## Homo sapiens ATP5ME (ATP synthase F(0) complex subunit e, mitochondrial) (entries 1 to 245 of 983)

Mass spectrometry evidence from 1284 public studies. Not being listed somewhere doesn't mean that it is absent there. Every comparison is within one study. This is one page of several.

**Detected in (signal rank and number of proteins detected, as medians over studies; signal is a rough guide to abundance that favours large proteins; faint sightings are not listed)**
- iPSC-derived dopaminergic neurons	no. 54 of 8800 (1 study)
- interventricular septum	no. 82 of 5400 (1 study)
- VL-17A cells	no. 94 of 6100 (1 study)
- skin-derived mast cells	no. 110 of 4100 (1 study)
- gingival epithelial cells	no. 58 of 1100 (1 study)
- leukemic stem/progenitor cells	no. 180 of 7800 (1 study)
- sensorimotor cortex	no. 120 of 3200 (1 study)
- intrahepatic cholangiocarcinoma cell lines	no. 120 of 2700 (1 study)
- mobilized peripheral blood CD34+ cells	no. 210 of 8300 (1 study)
- kidney endothelial cells	no. 220 of 8500 (1 study)
- middle temporal gyrus	no. 140 of 3200 (1 study)
- myocardium	no. 130 of 2800 (1 study)
- jejunal enterocytes	no. 210 of 6200 (1 study)
- primary hepatocytes	no. 190 of 4900 (3 studies, 190 to 240)
- aortic smooth muscle cells	no. 200 of 5300 (1 study)
- neurons	no. 210 of 5800 (1 study)
- HK-2 cells	no. 190 of 4600 (2 studies, 130 to 240)
- liver endothelial cells	no. 250 of 8400 (1 study)
- lung endothelial cells	no. 260 of 8500 (1 study)
- cardiac endothelial cells	no. 260 of 8400 (1 study)
- soleus muscle	no. 190 of 4700 (2 studies, 130 to 250)
- CD4+ CAR-T cells	no. 210 of 5100 (1 study)
- brain endothelial cells	no. 270 of 8500 (1 study)
- HCC1937 cells	no. 190 of 4100 (1 study)
- colon goblet cells	no. 260 of 6800 (1 study)
- CD8+ CAR-T cells	no. 250 of 6400 (1 study)
- blood outgrowth endothelial cells	no. 300 of 8300 (1 study)
- amniotic fluid cells	no. 170 of 2700 (1 study)
- chronic lymphocytic leukemia cells	no. 200 of 3800 (3 studies, 88 to 740)
- MEG-01 cells	no. 290 of 7300 (2 studies, 190 to 380)
- anterior lens capsule	no. 250 of 5500 (1 study)
- induced hepatocytes	no. 260 of 5900 (1 study)
- heart	no. 170 of 2400 (6 studies, 92 to 310)
- IMR-90 cells	no. 310 of 7500 (1 study)
- cardiac organoids	no. 260 of 5200 (2 studies, 200 to 320)
- double-positive cells	no. 280 of 5800 (1 study)
- HEL cells	no. 280 of 5500 (1 study)
- left ventricle	no. 280 of 5000 (5 studies, 100 to 400)
- QBI-293 cells	no. 330 of 7000 (1 study)
- iPSC-derived midbrain dopaminergic neurons	no. 330 of 6800 (2 studies, 130 to 530)
- brain	no. 280 of 4700 (5 studies, 180 to 1300)
- right atrial appendage	no. 260 of 3900 (1 study)
- PEO1 cells	no. 340 of 6300 (1 study)
- C3A cells	no. 250 of 3400 (1 study)
- endothelial colony forming cells	no. 400 of 8300 (1 study)
- substantia nigra	no. 250 of 3200 (4 studies, 66 to 640)
- jejunal mucosa	no. 360 of 6400 (1 study)
- lung adenocarcinoma cells	no. 340 of 5600 (3 studies, 260 to 580)
- BE(2)-C cells	no. 400 of 7400 (1 study)
- cardiac microtissue	no. 270 of 3300 (1 study)
- HepaRG cells	no. 220 of 2200 (3 studies, 120 to 450)
- heart left ventricle	no. 260 of 3100 (5 studies, 180 to 830)
- intestinal organoid monolayers (Homo sapiens with microbial community)	no. 380 of 6300 (1 study)
- telencephalic organoids	no. 380 of 5900 (1 study)
- brain organoids (Homo sapiens with Oropouche virus)	no. 360 of 5200 (1 study)
- transplanted colon organoids	no. 340 of 4700 (1 study)
- VCaP cells	no. 390 of 6300 (2 studies, 320 to 470)
- jejunal enteroids	no. 420 of 6700 (1 study)
- NUGC-4 cells	no. 250 of 2300 (1 study)
- left atrium	no. 380 of 5300 (1 study)
- MUTZ-3 cells	no. 340 of 4200 (1 study)
- OVSAHO cells	no. 370 of 5000 (1 study)
- rectal cancer	no. 340 of 4000 (1 study)
- HCT-15 cells	no. 420 of 5900 (2 studies, 290 to 540)
- colorectal adenoma	no. 390 of 5200 (2 studies, 350 to 440)
- differentiated neural progenitor cells	no. 420 of 5900 (1 study)
- type 1 skeletal muscle fibers	no. 240 of 1900 (1 study)
- perirhinal cortex	no. 390 of 4900 (1 study)
- high-grade glioma	no. 380 of 4600 (1 study)
- microglia	no. 480 of 7200 (1 study)
- melanoma tumor	no. 300 of 2700 (1 study)
- iPSC-derived neural stem cells	no. 220 of 1500 (1 study)
- OV231 cells	no. 490 of 7200 (1 study)
- skin tumor	no. 340 of 3500 (2 studies, 300 to 390)
- right ventricle myocardium	no. 300 of 2600 (1 study)
- right atrium	no. 420 of 5200 (2 studies, 340 to 510)
- teratoma	no. 350 of 3400 (1 study)
- AML cells	no. 460 of 5800 (4 studies, 220 to 1800)
- left ventricle myocardium	no. 310 of 2700 (3 studies, 60 to 380)
- neural stem cells	no. 550 of 8400 (2 studies, 510 to 590)
- sperm	no. 350 of 3300 (8 studies, middle half 190 to 980)
- cerebellar cortex	no. 230 of 1500 (1 study)
- prostate cancer organoids	no. 510 of 7100 (1 study)
- pancreatic cancer cells	no. 470 of 5900 (2 studies, 410 to 540)
- skin organoid epidermis	no. 530 of 7100 (1 study)
- motor cortex	no. 350 of 3000 (1 study)
- prefrontal cortex	no. 450 of 5000 (2 studies, 410 to 490)
- Merkel cell carcinoma xenograft tumor (Homo sapiens with Mus musculus)	no. 660 of 11000 (1 study)
- RPMI-8226 cells	no. 450 of 4900 (3 studies, 420 to 940)
- kidney cortex	no. 450 of 4600 (2 studies, 340 to 550)
- induced neurons	no. 510 of 5900 (5 studies, 460 to 3700)
- skeletal muscle	no. 310 of 2100 (17 studies, middle half 220 to 740)
- OVCAR-3 cells	no. 570 of 7300 (3 studies, 330 to 1200)
- glioblastoma primary cells	no. 380 of 3200 (1 study)
- exocrine pancreas	no. 510 of 5800 (2 studies, 380 to 640)
- HEK293 Flp-In cells	no. 620 of 8400 (1 study)
- CA1 region of hippocampus	no. 500 of 5300 (1 study)
- iPSC-derived neural stem cells (Homo sapiens with Dengue virus)	no. 260 of 1500 (1 study)
- JHOC-5 cells	no. 570 of 6900 (2 studies, 400 to 740)
- amygdala	no. 290 of 1700 (1 study)
- PSN1 cells	no. 660 of 8900 (1 study)
- hippocampus	no. 450 of 4100 (4 studies, 160 to 650)
- skeletal muscle fibers	no. 330 of 2200 (7 studies, 130 to 880)
- MFM223 and MDA-MB-231 cells	no. 600 of 6900 (1 study)
- iPSC-derived microglia	no. 510 of 4800 (4 studies, 170 to 900)
- LGG275 astrocytoma cells	no. 540 of 5300 (1 study)
- small intestine epithelium	no. 220 of 890 (1 study)
- aortic valve	no. 460 of 3800 (1 study)
- SCC-25 cells	no. 430 of 3300 (1 study)
- proximal tubular epithelial cells	no. 620 of 6400 (1 study)
- patient-derived glioblastoma cells	no. 490 of 4100 (1 study)
- imBMEP-A cells	no. 460 of 3500 (1 study)
- iPSC-derived cardiomyocytes	no. 530 of 4600 (8 studies, middle half 400 to 620)
- SK-N-BE(2)-C cells	no. 540 of 4700 (1 study)
- H4 cells	no. 560 of 5100 (1 study)
- NCI-H660 cells	no. 770 of 9500 (1 study)
- entorhinal cortex	no. 560 of 4800 (1 study)
- adrenal gland	no. 640 of 6300 (3 studies, 340 to 900)
- CuFi-5 cells	no. 490 of 3700 (1 study)
- Huh-7 Lunet cells	no. 420 of 2700 (1 study)
- Purkinje cells	no. 470 of 3400 (1 study)
- pheochromocytoma cells	no. 490 of 3600 (1 study)
- SW1463 cells	no. 760 of 8600 (1 study)
- A2780 cells	no. 640 of 6100 (4 studies, 510 to 980)
- H1299 cells	no. 700 of 7300 (3 studies, 440 to 870)
- cerebral cortex	no. 610 of 5500 (5 studies, 410 to 3200)
- bone marrow	no. 520 of 3800 (2 studies, 480 to 550)
- glioblastoma tumor	no. 470 of 3100 (1 study)
- glomeruli	no. 490 of 3400 (2 studies, 210 to 770)
- mature monocyte-derived dendritic cells	no. 520 of 3800 (1 study)
- HSC-6 cells	no. 480 of 3200 (1 study)
- occipital cortex	no. 520 of 3800 (1 study)
- MD55A3 cells	no. 750 of 7700 (1 study)
- A431 cells	no. 670 of 6200 (4 studies, 150 to 1000)
- epidermis of skin equivalent	no. 520 of 3700 (1 study)
- platelets	no. 520 of 3500 (5 studies, 310 to 660)
- jejunum	no. 110 of 160 (1 study)
- AC16 cells	no. 710 of 6500 (2 studies, 570 to 850)
- thyroid gland	no. 480 of 2800 (2 studies, 350 to 600)
- kidney	no. 470 of 2700 (10 studies, middle half 370 to 730)
- IGROV1 cells	no. 650 of 5200 (1 study)
- KM12C cells	no. 740 of 6800 (1 study)
- esophageal epithelium	no. 450 of 2500 (1 study)
- MKN45 cells	no. 450 of 2400 (1 study)
- coronary artery endothelial cells	no. 630 of 4800 (2 studies, 580 to 680)
- mature monocyte-derived dendritic cells (Homo sapiens with human herpesvirus 1)	no. 560 of 3800 (1 study)
- KM12SM cells	no. 740 of 6700 (1 study)
- cholangiocytes	no. 790 of 7500 (1 study)
- hepatocyte spheroids	no. 520 of 3200 (3 studies, 280 to 550)
- H1944 cells	no. 470 of 2700 (1 study)
- neural progenitor cells	no. 740 of 6500 (4 studies, 310 to 1100)
- monocyte-derived mature dendritic cells	no. 580 of 3900 (1 study)
- SK-OV-3 cells	no. 580 of 3900 (5 studies, 100 to 1200)
- NT2 cells	no. 730 of 6100 (2 studies, 490 to 960)
- monocyte-derived mature dendritic cells (Homo sapiens with Human alphaherpesvirus 1)	no. 580 of 3900 (1 study)
- iPSC-derived astrocytes	no. 770 of 6800 (4 studies, 650 to 2100)
- skeletal muscle organoids	no. 280 of 920 (1 study)
- trophectoderm-like cells	no. 880 of 8600 (1 study)
- SH-SY5Y cells	no. 820 of 7500 (11 studies, middle half 600 to 2500)
- granulosa cells	no. 560 of 3400 (3 studies, 490 to 1100)
- cultured cancer cells	no. 870 of 8300 (1 study)
- temporal cortex	no. 670 of 4800 (2 studies, 520 to 810)
- prostate cancer cells	no. 650 of 4500 (4 studies, 230 to 1300)
- gingival fibroblasts (Homo sapiens with Human alphaherpesvirus 1)	no. 700 of 5200 (1 study)
- monocyte-derived mature dendritic cells (Homo sapiens with Human alphaherpesvirus 2)	no. 600 of 3900 (1 study)
- 2-cell embryo	no. 750 of 6100 (1 study)
- hepatocytes	no. 580 of 3500 (7 studies, 250 to 1200)
- Huh7 cells	no. 830 of 7200 (11 studies, middle half 380 to 1900)
- colon cancer cells	no. 760 of 6100 (1 study)
- olfactory neuroepithelial cells	no. 530 of 2900 (1 study)
- mature monocyte-derived dendritic cells (Homo sapiens with human herpesvirus 2)	no. 610 of 3800 (1 study)
- type 2 skeletal muscle fibers	no. 430 of 1900 (1 study)
- meningioma	no. 460 of 2100 (1 study)
- pancreatic ductal adenocarcinoma xenograft (Homo sapiens with Mus musculus)	no. 520 of 2800 (1 study)
- hepatocyte-like cells	no. 560 of 3300 (1 study)
- iPSC-derived macrophages	no. 720 of 5300 (3 studies, 230 to 940)
- HT-1080 cells	no. 700 of 5000 (5 studies, 360 to 3700)
- MDA-MB-415 cells	no. 630 of 4000 (1 study)
- colon	no. 660 of 4300 (8 studies, middle half 580 to 830)
- 22Rv1 cells	no. 750 of 5600 (6 studies, 250 to 1600)
- stratum corneum	no. 600 of 3500 (1 study)
- LP-1 cells	no. 920 of 8100 (1 study)
- brainstem	no. 650 of 4000 (1 study)
- T47D cells	no. 620 of 3700 (6 studies, 110 to 3400)
- hippocampal graft (Homo sapiens with Mus musculus)	no. 900 of 7600 (1 study)
- iPSC-derived neural stem cells (Homo sapiens with Zika virus)	no. 400 of 1500 (1 study)
- SK-BR-3 cells	no. 770 of 5600 (3 studies, 600 to 3300)
- liver	no. 710 of 4700 (20 studies, middle half 440 to 1000)
- hepatic progenitor cells	no. 610 of 3400 (1 study)
- T-REx-293 cells	no. 880 of 7100 (2 studies, 570 to 1200)
- alveolar type 2 epithelial cells	no. 540 of 2600 (1 study)
- HMC3 cells	no. 950 of 8100 (2 studies, 760 to 1100)
- Huh7 xenograft tumor (Homo sapiens with Mus musculus)	no. 700 of 4400 (1 study)
- liver spheroids	no. 410 of 1500 (1 study)
- SaOS-2 cells	no. 780 of 5400 (2 studies, 170 to 1400)
- germinal vesicle oocytes	no. 830 of 6000 (1 study)
- liver sinusoidal endothelial cells	no. 890 of 6800 (1 study)
- H460 cells	no. 740 of 4800 (2 studies, 620 to 870)
- iPSC-derived podocytes	no. 630 of 3400 (1 study)
- left atrial appendage	no. 500 of 2200 (1 study)
- hematopoietic stem cells	no. 640 of 3500 (1 study)
- iPSC-derived cardiomyocyte differentiation culture	no. 710 of 4400 (1 study)
- NCI-H292 cells	no. 840 of 6000 (1 study)
- fibroblasts	no. 890 of 6800 (5 studies, 610 to 3600)
- esophagus	no. 740 of 4600 (4 studies, 520 to 2200)
- hepatic stellate cells	no. 870 of 6400 (1 study)
- pericytes (Homo sapiens with Severe acute respiratory syndrome coronavirus 2)	no. 890 of 6500 (1 study)
- prostate	no. 760 of 4700 (2 studies, 420 to 1100)
- LPS141 cells	no. 910 of 6600 (1 study)
- NCI-H23 cells	no. 820 of 5400 (2 studies, 220 to 1400)
- HMy2.C1R cells	no. 990 of 7700 (1 study)
- brain parenchyma	no. 270 of 570 (1 study)
- HT-29 cells	no. 980 of 7500 (5 studies, 210 to 2100)
- brainstem organoids	no. 620 of 3000 (1 study)
- H441 cells	no. 1000 of 7600 (3 studies, 790 to 2000)
- MCF10A cells	no. 890 of 6000 (8 studies, middle half 300 to 1100)
- NIH:OVCAR-3 cells	no. 810 of 4900 (1 study)
- breast	no. 750 of 4200 (4 studies, 410 to 1600)
- white matter	no. 590 of 2600 (5 studies, 210 to 1000)
- vertebra	no. 880 of 5700 (1 study)
- LNCaP AI cells	no. 960 of 6700 (1 study)
- MCF7 cells	no. 800 of 4700 (25 studies, middle half 460 to 1600)
- bile duct	no. 800 of 4600 (1 study)
- induced pluripotent stem cells	no. 960 of 6700 (19 studies, middle half 700 to 2100)
- intervertebral disc (Homo sapiens with Mycobacterium tuberculosis)	no. 440 of 1400 (1 study)
- pericytes (Homo sapiens with Human immunodeficiency virus 1 with Severe acute respiratory syndrome coronavirus 2)	no. 950 of 6500 (1 study)
- CaOV3 cells	no. 840 of 5000 (1 study)
- aortic endothelial cells	no. 930 of 6100 (2 studies, 260 to 1600)
- MV4-11 cells	no. 950 of 6300 (6 studies, 280 to 1600)
- iPSC-derived cardiac cells	no. 990 of 6800 (1 study)
- temporal lobe	no. 740 of 3800 (1 study)
- KURAMOCHI cells	no. 860 of 5100 (1 study)
- low-grade serous ovarian carcinoma cell lines	no. 890 of 5500 (1 study)
- diffuse intrinsic pontine glioma cells	no. 620 of 2600 (1 study)
- Ewing sarcoma xenograft tumors (Homo sapiens with Mus musculus)	no. 920 of 5600 (1 study)
- CD4+ T cells	no. 880 of 5200 (4 studies, 240 to 1000)
- iPSC-derived neurons	no. 1000 of 6800 (6 studies, 270 to 5300)
- HepG2 cells	no. 960 of 6000 (20 studies, middle half 600 to 1300)
- MNT-1 cells	no. 940 of 5800 (2 studies, 540 to 1300)
- HD-MB03 cells	no. 820 of 4300 (2 studies, 500 to 1100)
- medulloblastoma	no. 1100 of 7700 (2 studies)
- OPM-2 cells	no. 1100 of 8100 (1 study)
- retina	no. 800 of 4100 (2 studies, 610 to 990)
- medulloblastoma tumor	no. 1100 of 8300 (1 study)
- dorsolateral prefrontal cortex	no. 670 of 2800 (1 study)